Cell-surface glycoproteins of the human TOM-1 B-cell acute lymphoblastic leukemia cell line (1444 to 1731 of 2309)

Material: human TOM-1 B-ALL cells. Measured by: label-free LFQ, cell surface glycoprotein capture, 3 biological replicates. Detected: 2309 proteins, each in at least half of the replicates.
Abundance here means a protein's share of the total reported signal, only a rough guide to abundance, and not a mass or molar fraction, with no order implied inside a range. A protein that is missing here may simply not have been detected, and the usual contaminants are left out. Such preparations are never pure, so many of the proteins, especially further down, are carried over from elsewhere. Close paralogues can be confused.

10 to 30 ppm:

| Gene | Description | Annotated in |
| --- | --- | --- |
| ACAP1 | Arf-GAP with coiled-coil, ANK repeat and PH domain-containing protein 1 | recycling endosome membrane |
| ADGRA2 | Adhesion G protein-coupled receptor A2 | cell membrane and cell projection |
| AK2 | Adenylate kinase 2, mitochondrial | mitochondrion |
| AKAP8 | A-kinase anchor protein 8 | nucleus and nucleolus |
| ALDH9A1 | 4-trimethylaminobutyraldehyde dehydrogenase | cytoplasm and cytosol |
| APBB1IP | Amyloid beta A4 precursor protein-binding family B member 1-interacting protein | cell membrane and cell projection |
| APOOL | MICOS complex subunit MIC27 | mitochondrion |
| APRT | Adenine phosphoribosyltransferase | cytoplasm |
| ARF6 | ADP-ribosylation factor 6 | cytoplasm and cytosol |
| ARID1A | AT-rich interactive domain-containing protein 1A | nucleus |
| ARPC2 | Actin-related protein 2/3 complex subunit 2 | cytoplasm and cytoskeleton |
| ARPC3 | Actin-related protein 2/3 complex subunit 3 | cytoplasm and cytoskeleton |
| ATAD2 | ATPase family AAA domain-containing protein 2 | nucleus |
| ATP5PD | ATP synthase peripheral stalk subunit d, mitochondrial | mitochondrion |
| ATP6V0D1 | V-type proton ATPase subunit d 1 | membrane and lysosome |
| ATP6V1A | V-type proton ATPase catalytic subunit A | cytoplasm and cytosol |
| AUP1 | Lipid droplet-regulating VLDL assembly factor AUP1 | endoplasmic reticulum and lipid droplet |
| BAG2 | BAG family molecular chaperone regulator 2 |  |
| BPTF | Nucleosome-remodeling factor subunit BPTF | cytoplasm and nucleus |
| BRD4 | Bromodomain-containing protein 4 | nucleus and chromosome |
| BZW1 | eIF5-mimic protein 2 |  |
| CARM1 | Histone-arginine methyltransferase CARM1 | nucleus and cytoplasm |
| CBX5 | Chromobox protein homolog 5 | nucleus and chromosome |
| CD248 | Endosialin | membrane |
| CDK6 | Cyclin-dependent kinase 6 | cytoplasm and nucleus |
| CENPC | Centromere protein C | nucleus and chromosome |
| CHD3 | Chromodomain-helicase-DNA-binding protein 3 | nucleus and pml body |
| CISD1 | CDGSH iron-sulfur domain-containing protein 1 | mitochondrion |
| CNOT3 | CCR4-NOT transcription complex subunit 3 | cytoplasm and nucleus |
| COQ5 | 2-methoxy-6-polyprenyl-1,4-benzoquinol methylase, mitochondrial | mitochondrion |
| CORO1B | Coronin-1B | cytoplasm and cytoskeleton |
| CORO7 | Coronin-7 | Golgi and cytoplasmic vesicle |
| COTL1 | Coactosin-like protein | cytoplasm and cytoskeleton |
| CPSF4 | Cleavage and polyadenylation specificity factor subunit 4 | nucleus |
| CPSF6 | Cleavage and polyadenylation specificity factor subunit 6 | nucleus and nucleoplasm |
| CRIP1 | Cysteine-rich protein 1 |  |
| CTNND1 | Catenin delta-1 | cell junction and adherens junction |
| DAP3 | Small ribosomal subunit protein mS29 | mitochondrion |
| DCXR | L-xylulose reductase | membrane |
| DEK | Protein DEK | nucleus |
| DHRS7 | Dehydrogenase/reductase SDR family member 7 | endoplasmic reticulum |
| DIS3 | Exosome complex exonuclease RRP44 | cytoplasm and nucleus |
| DNAJA3 | DnaJ homolog subfamily A member 3, mitochondrial | mitochondrion and cytoplasm |
| DNAJB6 | DnaJ homolog subfamily B member 6 | cytoplasm and perinuclear region |
| DNAJC3 | DnaJ homolog subfamily C member 3 | endoplasmic reticulum |
| DNPEP | Aspartyl aminopeptidase | cytoplasm |
| DRG1 | Developmentally-regulated GTP-binding protein 1 | nucleus and cytoplasm |
| DYNC1LI1 | Cytoplasmic dynein 1 light intermediate chain 1 | cytoplasm and chromosome |
| EBF1/EBF3 | Transcription factor COE1 | nucleus |
| EDC4 | Enhancer of mRNA-decapping protein 4 | cytoplasm and p-body |
| EIF2B4 | Translation initiation factor eIF2B subunit delta | cytoplasm and cytosol |
| EIF2B5 | Translation initiation factor eIF2B subunit epsilon | cytoplasm and cytosol |
| EIF2S1 | Eukaryotic translation initiation factor 2 subunit 1 | cytoplasm and stress granule |
| EIF3G | Eukaryotic translation initiation factor 3 subunit G | cytoplasm and nucleus |
| EIF4G2 | Eukaryotic translation initiation factor 4 gamma 2 |  |
| EIF5B | Eukaryotic translation initiation factor 5B | cytoplasm |
| ELAC2 | Zinc phosphodiesterase ELAC protein 2 | mitochondrion and nucleus |
| EMC7 | Endoplasmic reticulum membrane protein complex subunit 7 | endoplasmic reticulum |
| EMD | Emerin | nucleus |
| EPB41 | Protein 4.1 | cytoplasm and cytoskeleton |
| EPB41L1 | Band 4.1-like protein 1 | cytoplasm and cytoskeleton |
| ERH | Enhancer of rudimentary homolog | nucleus |
| ERLEC1 | Endoplasmic reticulum lectin 1 | endoplasmic reticulum |
| ETFA | Electron transfer flavoprotein subunit alpha, mitochondrial | mitochondrion |
| ETFB | Electron transfer flavoprotein subunit beta | mitochondrion |
| ETHE1 | Persulfide dioxygenase ETHE1, mitochondrial | cytoplasm and nucleus |
| EXOC4 | Exocyst complex component 4 | midbody and midbody ring |
| EXOSC10 | Exosome complex component 10 | cytoplasm and nucleus |
| EZR | Ezrin | apical cell membrane and cell projection |
| FAM120C | Constitutive coactivator of PPAR-gamma-like protein 2 |  |
| FAM234B | Protein FAM234B | membrane and Golgi |
| FAM98B | Protein FAM98B | nucleus and cytoplasm |
| FEN1 | Flap endonuclease 1 | nucleus and nucleolus |
| FKBP11 | Peptidyl-prolyl cis-trans isomerase FKBP11 | membrane |
| FKBP4 | Peptidyl-prolyl cis-trans isomerase FKBP4 | cytoplasm and cytosol |
| FN1 | Fibronectin | secreted and extracellular space |
| FN3KRP | Ketosamine-3-kinase |  |
| FYTTD1 | UAP56-interacting factor | nucleus and nucleoplasm |
| GDI2 | Rab GDP dissociation inhibitor beta | cytoplasm and membrane |
| GEMIN4 | Gem-associated protein 4 | cytoplasm and nucleus |
| GNG7 | Guanine nucleotide-binding protein G(I)/G(S)/G(O) subunit gamma-7 | cell membrane |
| GPAA1 | GPI-anchor transamidase component GPAA1 | endoplasmic reticulum |
| GRK2 | Beta-adrenergic receptor kinase 1 | cytoplasm and cell membrane |
| GRK6 | G protein-coupled receptor kinase 6 | membrane |
| GRPEL1 | GrpE protein homolog 1, mitochondrial | mitochondrion |
| GRWD1 | Glutamate-rich WD repeat-containing protein 1 | nucleus and nucleolus |
| GTF3C5 | General transcription factor 3C polypeptide 5 | nucleus |
| H6PD | GDH/6PGL endoplasmic bifunctional protein | endoplasmic reticulum |
| HCLS1 | Hematopoietic lineage cell-specific protein | membrane and cytoplasm |
| HDHD5 | Haloacid dehalogenase-like hydrolase domain-containing 5 |  |
| HNRNPAB | Heterogeneous nuclear ribonucleoprotein A/B | nucleus and cytoplasm |
| HSPA4 | Heat shock 70 kDa protein 4 | cytoplasm |
| IFITM3/IFITM1 | Interferon-induced transmembrane protein 3 | cell membrane and late endosome membrane |
| IGF2BP3 | Insulin-like growth factor 2 mRNA-binding protein 3 | nucleus and cytoplasm |
| IKBIP | Inhibitor of nuclear factor kappa-B kinase-interacting protein | endoplasmic reticulum |
| IL27RA | Interleukin-27 receptor subunit alpha | membrane |
| IL2RG | Cytokine receptor common subunit gamma | cell membrane and cell surface |
| IL6R | Interleukin-6 receptor subunit alpha | cell membrane and secreted |
| IRAK3 | Interleukin-1 receptor-associated kinase 3 | cytoplasm and nucleus |
| ITPA | Inosine triphosphate pyrophosphatase | cytoplasm |
| KAT7 | Histone acetyltransferase KAT7 | nucleus and chromosome |
| KIAA0319L | Dyslexia-associated protein KIAA0319-like protein | cytoplasmic granule membrane and Golgi |
| KPNA1 | Importin subunit alpha-5 | cytoplasm and nucleus |
| KPNA3 | Importin subunit alpha-4 | cytoplasm and nucleus |
| LAS1L | Ribosomal biogenesis protein LAS1L | nucleus and nucleolus |
| LIPA | Lysosomal acid lipase/cholesteryl ester hydrolase | lysosome |
| LMBRD2 | G-protein coupled receptor-associated protein LMBRD2 | cell membrane |
| LMF2 | Lipase maturation factor 2 | endoplasmic reticulum |
| LPP | Lipoma-preferred partner | nucleus and cytoplasm |
| LRBA | Lipopolysaccharide-responsive and beige-like anchor protein | cell membrane and endoplasmic reticulum |
| LRIG1 | Leucine-rich repeats and immunoglobulin-like domains protein 1 | cell membrane |
| LSM12 | Protein LSM12 | cytoplasm |
| LUC7L3 | Luc7-like protein 3 | nucleus |
| LYAR | Cell growth-regulating nucleolar protein | nucleus and nucleolus |
| MAN1A2 | Mannosyl-oligosaccharide 1,2-alpha-mannosidase IB | Golgi |
| MAN2A2 | Alpha-mannosidase 2x | Golgi |
| MANBA | Beta-mannosidase | lysosome |
| MCU | Calcium uniporter protein, mitochondrial | mitochondrion |
| MFSD6 | Major facilitator superfamily domain-containing protein 6 | membrane |
| MIA3 | Transport and Golgi organization protein 1 homolog | endoplasmic reticulum |
| MRPL22 | Large ribosomal subunit protein uL22m | mitochondrion |
| MRPL37 | Large ribosomal subunit protein mL37 | mitochondrion |
| MRPL43 | Large ribosomal subunit protein mL43 | mitochondrion |
| MRPL44 | Large ribosomal subunit protein mL44 | mitochondrion |
| MRPL49 | Large ribosomal subunit protein mL49 | mitochondrion |
| MRPL50 | Large ribosomal subunit protein mL50 | mitochondrion |
| MRPS27 | Small ribosomal subunit protein mS27 | cytoplasm and mitochondrion |
| MRPS31 | Small ribosomal subunit protein mS31 | mitochondrion |
| MRPS9 | Small ribosomal subunit protein uS9m | mitochondrion |
| MSRA | Mitochondrial peptide methionine sulfoxide reductase | mitochondrion and cytoplasm |
| MT-ATP6 | ATP synthase F(0) complex subunit a | mitochondrion |
| MTOR | Serine/threonine-protein kinase mTOR | lysosome and endoplasmic reticulum |
| MTPN | Myotrophin | cytoplasm and nucleus |
| MTREX | Exosome RNA helicase MTR4 | nucleus and nucleoplasm |
| NBAS | NBAS subunit of NRZ tethering complex | cytoplasm and endoplasmic reticulum |
| NCAPG | Condensin complex subunit 3 | nucleus and cytoplasm |
| NDC1 | Nucleoporin NDC1 | nucleus and nuclear pore complex |
| NDRG1 | Protein NDRG1 | cytoplasm and cytosol |
| NDUFA13 | NADH dehydrogenase [ubiquinone] 1 alpha subcomplex subunit 13 | mitochondrion and nucleus |
| NDUFA2 | NADH dehydrogenase [ubiquinone] 1 alpha subcomplex subunit 2 | mitochondrion |
| NDUFAF1 | Complex I intermediate-associated protein 30, mitochondrial | mitochondrion |
| NDUFB5 | NADH dehydrogenase [ubiquinone] 1 beta subcomplex subunit 5, mitochondrial | mitochondrion |
| NDUFB8 | NADH dehydrogenase [ubiquinone] 1 beta subcomplex subunit 8, mitochondrial | mitochondrion |
| NDUFS7 | NADH dehydrogenase [ubiquinone] iron-sulfur protein 7, mitochondrial | mitochondrion |
| NDUFS8 | NADH dehydrogenase [ubiquinone] iron-sulfur protein 8, mitochondrial | mitochondrion |
| NHERF1 | Na(+)/H(+) exchange regulatory cofactor NHE-RF1 | cytoplasm and apical cell membrane |
| NOC2L | Nucleolar complex protein 2 homolog | nucleus and nucleoplasm |
| NOLC1 | Nucleolar and coiled-body phosphoprotein 1 | nucleus and nucleolus |
| NOP10 | H/ACA ribonucleoprotein complex subunit 3 | nucleus and nucleolus |
| NOTCH2 | Neurogenic locus notch homolog protein 2 | cell membrane and nucleus |
| NRXN2 | Neurexin-2-beta | presynaptic cell membrane |
| NUDC | Nuclear migration protein nudC | cytoplasm and cytoskeleton |
| NUP153 | Nuclear pore complex protein Nup153 | nucleus and nuclear pore complex |
| NUP85 | Nuclear pore complex protein Nup85 | nucleus and nuclear pore complex |
| OSBP | Oxysterol-binding protein 1 | cytoplasm and cytosol |
| OSGEP | tRNA N6-adenosine threonylcarbamoyltransferase | cytoplasm and nucleus |
| OTUB1 | Ubiquitin thioesterase OTUB1 | cytoplasm |
| OXA1L | Mitochondrial inner membrane protein OXA1L | mitochondrion |
| PABPC4 | Polyadenylate-binding protein 4 | cytoplasm |
| PAF1 | RNA polymerase II-associated factor 1 homolog | nucleus |
| PALS2 | Protein PALS2 | membrane |
| PARP14 | Protein mono-ADP-ribosyltransferase PARP14 | nucleus and cytoplasm |
| PCDH12 | Protocadherin-12 | cell membrane and cell junction |
| PCDHGC3 | Protocadherin gamma-C3 | cell membrane |
| PCMTD1 | Protein-L-isoaspartate O-methyltransferase domain-containing protein 1 | cytoplasm and membrane |
| PCNA | Proliferating cell nuclear antigen | nucleus |
| PDE7A | High affinity 3',5'-cyclic-AMP phosphodiesterase 7A | cytoplasm and cytosol |
| PDK3 | [Pyruvate dehydrogenase (acetyl-transferring)] kinase isozyme 3, mitochondrial | mitochondrion |
| PFAS | Phosphoribosylformylglycinamidine synthase | cytoplasm |
| PGRMC1 | Membrane-associated progesterone receptor component 1 | microsome membrane and smooth endoplasmic reticulum membrane |
| PHIP | PH-interacting protein | nucleus |
| PIGS | GPI-anchor transamidase component PIGS | endoplasmic reticulum |
| PLAA | Phospholipase A-2-activating protein | nucleus and cytoplasm |
| PLAU | Urokinase-type plasminogen activator | secreted |
| PLCG2 | 1-phosphatidylinositol 4,5-bisphosphate phosphodiesterase gamma-2 | membrane raft |
| PLPP1 | Phospholipid phosphatase 1 | cell membrane and apical cell membrane |
| PMPCA | Mitochondrial-processing peptidase subunit alpha | mitochondrion |
| POFUT1 | GDP-fucose protein O-fucosyltransferase 1 | endoplasmic reticulum |
| POLD1 | DNA polymerase delta catalytic subunit | nucleus |
| POLR2C | DNA-directed RNA polymerase II subunit RPB3 | nucleus |
| POP1 | Ribonucleases P/MRP protein subunit POP1 | nucleus and nucleolus |
| PPP2CA/PPP2CB | Serine/threonine-protein phosphatase 2A catalytic subunit alpha isoform | cytoplasm and nucleus |
| PPP2R5D | Serine/threonine-protein phosphatase 2A 56 kDa regulatory subunit delta isoform | cytoplasm and nucleus |
| PRAF2 | PRA1 family protein 2 | endosome membrane |
| PRCP | Lysosomal Pro-X carboxypeptidase | lysosome |
| PRDX5 | Peroxiredoxin-5, mitochondrial | mitochondrion and cytoplasm |
| PSD4 | PH and SEC7 domain-containing protein 4 | cell membrane and cell projection |
| PSMB8 | Proteasome subunit beta type-8 | cytoplasm and nucleus |
| PSMD10 | 26S proteasome non-ATPase regulatory subunit 10 | cytoplasm and nucleus |
| PSPC1 | Paraspeckle component 1 | nucleus and nucleolus |
| PTPMT1 | Phosphatidylglycerophosphatase and protein-tyrosine phosphatase 1 | mitochondrion |
| PTRH2 | Peptidyl-tRNA hydrolase 2, mitochondrial | mitochondrion |
| PUS1 | Pseudouridylate synthase 1 homolog | mitochondrion and nucleus |
| PYCR1 | Pyrroline-5-carboxylate reductase 1, mitochondrial | mitochondrion |
| PYGB | Glycogen phosphorylase, brain form |  |
| RAB18 | Ras-related protein Rab-18 | endoplasmic reticulum and Golgi |
| RAB1A | Ras-related protein Rab-1A | Golgi and endoplasmic reticulum |
| RAB43 | Ras-related protein Rab-43 | cytoplasmic vesicle and phagosome |
| RAD50 | DNA repair protein RAD50 | nucleus and chromosome |
| RANBP1 | Ran-specific GTPase-activating protein |  |
| RAP2C | Ras-related protein Rap-2c | cytoplasm and recycling endosome membrane |
| RASSF2 | Ras association domain-containing protein 2 | nucleus and cytoplasm |
| RBMX/RBMXL1 | RNA-binding motif protein, X chromosome | nucleus |
| RCSD1 | CapZ-interacting protein |  |
| RHEB | GTP-binding protein Rheb | endomembrane system and lysosome |
| RIPOR2 | Rho family-interacting cell polarization regulator 2 | cytoplasm and cytoskeleton |
| RNH1 | Ribonuclease inhibitor | cytoplasm and nucleus |
| RO60 | RNA-binding protein RO60 | cytoplasm |
| ROCK1 | Rho-associated protein kinase 1 | cytoplasm and cytoskeleton |
| RP2 | Protein XRP2 | cell membrane and cell projection |
| RPS15 | Small ribosomal subunit protein uS19 | cytoplasm |
| RPS19 | Small ribosomal subunit protein eS19 | cytoplasm and nucleus |
| RPS6KA1 | Ribosomal protein S6 kinase alpha-1 | nucleus and cytoplasm |
| RTRAF | RNA transcription, translation and transport factor protein | nucleus and cytoplasm |
| S100A8 | Protein S100-A8 | secreted and cytoplasm |
| SACM1L | Phosphatidylinositol-3-phosphatase SAC1 | endoplasmic reticulum and Golgi |
| SAFB | Scaffold attachment factor B1 | nucleus |
| SAP18 | Histone deacetylase complex subunit SAP18 | nucleus and cytoplasm |
| SEC11A | Signal peptidase complex catalytic subunit SEC11A | endoplasmic reticulum |
| SEC23IP | SEC23-interacting protein | cytoplasmic vesicle and copii-coated vesicle membrane |
| SEC24C | Protein transport protein Sec24C | cytoplasmic vesicle and copii-coated vesicle membrane |
| SEC62 | Translocation protein SEC62 | endoplasmic reticulum |
| SENP3 | Sentrin-specific protease 3 | nucleus and nucleolus |
| SF1 | Splicing factor 1 | nucleus |
| SF3A2 | Splicing factor 3A subunit 2 | nucleus |
| SF3B5 | Splicing factor 3B subunit 5 | nucleus |
| SKIC3 | Superkiller complex protein 3 | cytoplasm and nucleus |
| SKP1 | S-phase kinase-associated protein 1 |  |
| SLC16A3 | Monocarboxylate transporter 4 | cell membrane and basolateral cell membrane |
| SLC25A20 | Mitochondrial carnitine/acylcarnitine carrier protein | mitochondrion |
| SLC38A9 | Neutral amino acid transporter 9 | lysosome and late endosome membrane |
| SMARCA2 | SWI/SNF-related matrix-associated actin-dependent regulator of chromatin subfamily A member 2 | nucleus |
| SMARCB1 | SWI/SNF-related matrix-associated actin-dependent regulator of chromatin subfamily B member 1 | nucleus |
| SMARCE1 | SWI/SNF-related matrix-associated actin-dependent regulator of chromatin subfamily E member 1 | nucleus |
| SNRPA1 | U2 small nuclear ribonucleoprotein A' | nucleus |
| SNRPB2 | U2 small nuclear ribonucleoprotein B'' | nucleus |
| SNRPC | U1 small nuclear ribonucleoprotein C | nucleus |
| SOD2 | Superoxide dismutase [Mn], mitochondrial | mitochondrion |
| SPTLC1 | Serine palmitoyltransferase 1 | endoplasmic reticulum |
| SRP14 | Signal recognition particle 14 kDa protein | cytoplasm |
| SRRT | Serrate RNA effector molecule homolog | nucleus and nucleoplasm |
| SRSF1 | Serine/arginine-rich splicing factor 1 | cytoplasm and nucleus |
| SSB | Lupus La protein | nucleus |
| ST13/ST13P4/ST13P5 | Hsc70-interacting protein | cytoplasm |
| ST3GAL1 | CMP-N-acetylneuraminate-beta-galactosamide-alpha-2,3-sialyltransferase 1 | Golgi and secreted |
| STIM1 | Stromal interaction molecule 1 | cell membrane and endoplasmic reticulum |
| STK26 | Serine/threonine-protein kinase 26 | cytoplasm and Golgi |
| STRAP | Serine-threonine kinase receptor-associated protein | cytoplasm and nucleus |
| SUCLG2 | Succinate--CoA ligase [GDP-forming] subunit beta, mitochondrial | mitochondrion |
| SUMF2 | Inactive C-alpha-formylglycine-generating enzyme 2 | endoplasmic reticulum |
| SYNE3 | Nesprin-3 | nucleus and rough endoplasmic reticulum |
| TAOK2 | Serine/threonine-protein kinase TAO2 | cytoplasmic vesicle membrane and cytoplasm |
| TDRD15 | Tudor domain-containing protein 15 |  |
| TGFBR1 | TGF-beta receptor type-1 | cell membrane and cell junction |
| TIMM23/TIMM23B | Mitochondrial import inner membrane translocase subunit Tim23 | mitochondrion |
| TM9SF2 | Transmembrane 9 superfamily member 2 | endosome membrane and Golgi |
| TMCO1 | Calcium load-activated calcium channel | endoplasmic reticulum and Golgi |
| TMEM63A | Mechanosensitive cation channel TMEM63A | lysosome and early endosome membrane |
| TMX4 | Thioredoxin-related transmembrane protein 4 | nucleus and endoplasmic reticulum |
| TOMM22 | Mitochondrial import receptor subunit TOM22 homolog | mitochondrion |
| TPP1 | Tripeptidyl-peptidase 1 | lysosome and melanosome |
| TRIP12 | E3 ubiquitin-protein ligase TRIP12 | nucleus and nucleoplasm |
| TSG101 | Tumor susceptibility gene 101 protein | cytoplasm and early endosome membrane |
| TSPO | Translocator protein | mitochondrion |
| TUBA8 | Tubulin alpha-8 chain | cytoplasm and cytoskeleton |
| UBR5 | E3 ubiquitin-protein ligase UBR5 | nucleus and cytoplasm |
| ULBP2/RAET1L/RAET1G | UL16-binding protein 2 | cell membrane and endoplasmic reticulum |
| USP36 | Ubiquitin carboxyl-terminal hydrolase 36 | nucleus and nucleolus |
| UTP11 | Probable U3 small nucleolar RNA-associated protein 11 | nucleus and nucleolus |
| UTP18 | U3 small nucleolar RNA-associated protein 18 homolog | nucleus and nucleolus |
| UTP6 | U3 small nucleolar RNA-associated protein 6 homolog | nucleus and nucleolus |
| UTRN | Utrophin | postsynaptic cell membrane and cytoplasm |
| VAT1 | Synaptic vesicle membrane protein VAT-1 homolog | cytoplasm and mitochondrion |
| VIRMA | Protein virilizer homolog | nucleus and nucleoplasm |
| VPS4A | Vacuolar protein sorting-associated protein 4A | late endosome membrane and midbody |
| VPS51 | Vacuolar protein sorting-associated protein 51 homolog | Golgi and recycling endosome |
| VWA8 | von Willebrand factor A domain-containing protein 8 | mitochondrion and peroxisome |
| WAPL | Wings apart-like protein homolog | nucleus and chromosome |
| WASHC5 | WASH complex subunit 5 | cytoplasm and cytosol |
| WDR33 | pre-mRNA 3' end processing protein WDR33 | nucleus |
| YARS1 | Tyrosine--tRNA ligase, cytoplasmic | cytoplasm and nucleus |
| YBX1 | Y-box-binding protein 1 | cytoplasm and nucleus |
| ZC3H11A | Zinc finger CCCH domain-containing protein 11A | nucleus |
| ZFR | Zinc finger RNA-binding protein | nucleus and cytoplasm |
| ZMYM3 | Zinc finger MYM-type protein 3 | nucleus |
| ZNF384 | Zinc finger protein 384 | nucleus |
| ZNF629 | Zinc finger protein 629 | nucleus |
| ZYX | Zyxin | cytoplasm and cytoskeleton |